# RECG1 (ATP-dependent DNA helicase homolog RECG1, chloroplastic/mitochondrial) in Arabidopsis thaliana

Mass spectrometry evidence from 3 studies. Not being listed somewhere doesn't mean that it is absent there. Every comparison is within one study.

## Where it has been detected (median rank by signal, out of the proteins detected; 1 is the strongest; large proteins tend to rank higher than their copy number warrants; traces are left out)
• seedling — no. 3500 of 5800 (1 study)
• whole plant — no. 6100 of 10000 (1 study)

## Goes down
• Arabidopsis thaliana Col-0 plants; nitrogen starvation vs control with nitrogen: 5.4-fold (n=4)
• Arabidopsis thaliana plants; nitrogen starvation vs control with nitrogen, in atg5 knockout: 9.3-fold (n=4)
• Arabidopsis thaliana plants; nitrogen starvation vs control with nitrogen, in atg7 knockout: 13-fold (n=4)
• Arabidopsis thaliana plants; nitrogen starvation vs control with nitrogen, in atg8 nine-gene mutant: 4.3-fold (n=4)